## Arabidopsis thaliana SEC31B – Protein transport protein SEC31 homolog B

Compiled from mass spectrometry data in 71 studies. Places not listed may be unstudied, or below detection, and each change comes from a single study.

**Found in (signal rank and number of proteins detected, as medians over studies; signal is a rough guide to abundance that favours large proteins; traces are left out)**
  cell suspension culture | #240 of 4800 (1 study)
  leaf epidermis | #250 of 3700 (1 study)
  leaf epidermis (Arabidopsis thaliana with Fusarium graminearum) | #250 of 3600 (1 study)
  mature pollen | #340 of 3700 (1 study)
  root | #450 of 4800 (7 studies, 290 to 1300)
  seed | #610 of 4400 (2 studies, 470 to 750)
  whole plant | #620 of 4500 (4 studies, 340 to 1500)
  seedling | #640 of 4000 (19 studies, middle half 490 to 840)
  cultured cells | #650 of 3500 (3 studies, 110 to 870)
  rosette | #750 of 3100 (4 studies, 450 to 1100)
  shoot | #980 of 4400 (5 studies, 620 to 1700)
  leaf trichomes | #450 of 940 (1 study)
  embryo | #660 of 1900 (1 study)
  leaf | #790 of 2600 (13 studies, middle half 560 to 980)
  seedling (Arabidopsis thaliana with Actinacidiphila bryophytorum) | #850 of 2400 (1 study)
  seedling (Arabidopsis thaliana with Actinacidiphila cocklensis) | #860 of 2400 (1 study)
  dry seed | #1300 of 2800 (1 study)

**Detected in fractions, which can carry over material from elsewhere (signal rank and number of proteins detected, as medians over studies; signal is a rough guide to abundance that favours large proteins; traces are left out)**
  cultured cells, clathrin-coated vesicles | #270 of 3400 (1 study)
  root, plasma membrane | #370 of 4800 (1 study)
  inflorescence, nuclei-enriched extract | #370 of 3200 (1 study)
  seed, monosomes | #520 of 6300 (1 study)
  cell suspension culture, soluble fraction | #660 of 6000 (1 study)
  pollen, mitochondria | #260 of 880 (1 study)
  chloroplasts | #610 of 3700 (1 study)
  cotyledon, soluble fraction | #430 of 1800 (1 study)
  leaf nuclei, nuclear extract | #410 of 1600 (1 study)
  seed, polysomes | #830 of 5300 (1 study)

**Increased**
  iron deficiency vs control — rosette leaves of hydroponically grown Arabidopsis thaliana Col-0 plants — 1.5× (n=4)
  pNHP1 line vs wild type — leaves of 28-day-old Arabidopsis thaliana plants — 1.5× (n=3)
  imbibed (48 h) vs freshly harvested seeds, polysomal fraction — seeds of Arabidopsis thaliana accession Col-0 — 7× (n=3)
  imbibed (48 h) vs after-ripened seeds, monosomal fraction — seeds of Arabidopsis thaliana accession Cvi-0 — 2.4× (n=3)

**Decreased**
  Cvi-0 vs Col-0, imbibed seeds, monosomal fraction — seeds of Arabidopsis thaliana accession Cvi-0 vs seeds of Arabidopsis thaliana accession Col-0 — 3.5× (n=3)
  Cvi-0 vs Col-0, imbibed seeds, polysomal fraction — seeds of Arabidopsis thaliana accession Cvi-0 vs seeds of Arabidopsis thaliana accession Col-0 — 3.1× (n=3)

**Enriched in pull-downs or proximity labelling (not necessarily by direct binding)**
  EDS1-YFP pull-down vs TRB1-GFP pull-down — anti-GFP pull-downs from nuclei-enriched leaf fractions of Arabidopsis thaliana plants infiltrated with Pseudomonas syringae pv. tomato DC3000 avrRps4 — 2.8× (n=4)
  YFP-PAD4 pull-down vs YFP alone — GFP-trap pull-downs from rosette leaves of Arabidopsis thaliana 6 h after Pf0-1 avrRps4 infiltration — 4.8× (n=4)
  SAG101-YFP pull-down vs YFP alone — GFP-trap pull-downs from rosette leaves of Arabidopsis thaliana 6 h after Pf0-1 avrRps4 infiltration — 2.6× (n=4)
  YFP-RH3 pull-down vs untransformed control, Pst DC3000 hrcC- inoculated — anti-GFP pull-downs from leaves of adult Arabidopsis thaliana plants inoculated with Pseudomonas syringae pv. tomato DC3000 hrcC- — 3.8× (n=3)
  YFP-RH3 pull-down vs untransformed control, Pst DC3000 (HopZ1a) inoculated — anti-GFP pull-downs from leaves of adult Arabidopsis thaliana plants inoculated with Pseudomonas syringae pv. tomato DC3000 (HopZ1a) — 4.3× (n=3)
  BIN2-YFP-TurboID vs YFP-YFP-TurboID proximity labeling — transgenic Arabidopsis thaliana seedlings expressing TurboID fusions, grown 16 days on 14N or 15N medium — 2.5× (n=2)
  SWP73B-YFP pull-down vs YFP-only control — anti-GFP pull-downs from three-week-old Arabidopsis thaliana plants — 4.9× (n=6)
  SWP73A-YFP pull-down vs YFP-only control — anti-GFP pull-downs from three-week-old Arabidopsis thaliana plants — 5.5× (n=6)